**Haloferax volcanii rpoD – DNA-directed RNA polymerase subunit D [HVO_2781]**

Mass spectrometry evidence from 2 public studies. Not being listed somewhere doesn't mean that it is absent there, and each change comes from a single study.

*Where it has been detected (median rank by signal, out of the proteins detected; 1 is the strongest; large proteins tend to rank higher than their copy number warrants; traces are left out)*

cultured cells [rank 1000 of 2200 (1 study)]

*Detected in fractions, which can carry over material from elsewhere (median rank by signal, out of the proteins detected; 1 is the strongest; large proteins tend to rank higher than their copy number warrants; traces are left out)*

cultured cells, soluble fraction [rank 120 of 2200 (1 study)]
cultured cells, membranes [rank 290 of 2200 (1 study)]